## FDPS, Farnesyl diphosphate synthase in Sus scrofa

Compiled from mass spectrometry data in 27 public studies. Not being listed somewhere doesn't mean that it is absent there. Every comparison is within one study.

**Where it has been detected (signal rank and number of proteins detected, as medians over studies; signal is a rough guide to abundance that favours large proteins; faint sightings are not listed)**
liver | rank 200 of 3700 (2 studies, 160 to 240)
IPEC-J2 cells | rank 160 of 2000 (1 study)
duodenum | rank 280 of 3500 (1 study)
endometrium | rank 360 of 5100 (1 study)
IPEC-J2 cells (Sus scrofa with Salmonella enterica) | rank 230 of 2100 (1 study)
pancreatic ductal organoids | rank 530 of 8300 (1 study)
fermented sausage (Sus scrofa with Lactococcus lactis) | rank 270 of 1900 (1 study)
distal colon | rank 360 of 3200 (1 study)
stomach pylorus | rank 410 of 3000 (1 study)
pancreas | rank 700 of 6500 (2 studies, 550 to 850)
lung | rank 660 of 4600 (1 study)
ileum | rank 560 of 3300 (1 study)
peripheral blood mononuclear cells | rank 570 of 2800 (1 study)
pituitary gland | rank 950 of 6400 (1 study)
proximal colon | rank 710 of 3500 (1 study)
lung lower lobe | rank 720 of 3200 (1 study)
jejunum | rank 490 of 1300 (1 study)
lung upper lobe | rank 780 of 2900 (1 study)
lung | rank 990 of 4200 (2 studies, 820 to 1200)
jejunum (Sus scrofa domesticus with Porcine epidemic diarrhea virus) | rank 550 of 1300 (1 study)
breast | rank 770 of 2200 (1 study)
stomach fundus | rank 820 of 2400 (1 study)
cecum | rank 1000 of 3500 (1 study)
kidney | rank 1000 of 3300 (1 study)
granulosa cells | rank 1200 of 4300 (1 study)
heart left ventricle | rank 1200 of 3500 (1 study)
skeletal muscle | rank 1100 of 3000 (1 study)
sperm | rank 880 of 1700 (1 study)
anterior pituitary cells | rank 1700 of 6400 (1 study)
right ventricle | rank 1600 of 5000 (1 study)
longissimus dorsi muscle | rank 1700 of 5100 (1 study)
right atrium | rank 1800 of 5200 (1 study)
left ventricle | rank 1800 of 5000 (1 study)
airway leukocytes | rank 1200 of 2400 (1 study)
sperm | rank 1100 of 1800 (1 study)
left atrium | rank 1900 of 5200 (1 study)
jejunum | rank 1700 of 3500 (1 study)

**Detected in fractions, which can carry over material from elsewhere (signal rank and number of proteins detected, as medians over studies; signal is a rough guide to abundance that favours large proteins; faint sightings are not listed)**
seminal plasma, extracellular vesicles | rank 540 of 1800 (1 study)

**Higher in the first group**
6 months vs 0 months old, large-body Lijiang pigs [longissimus dorsi muscle of large-body Lijiang pigs]: 2.1x (n=3)
6 months vs 0 months old, small-body Lijiang pigs [longissimus dorsi muscle of small-body Lijiang pigs]: 1.8x (n=3)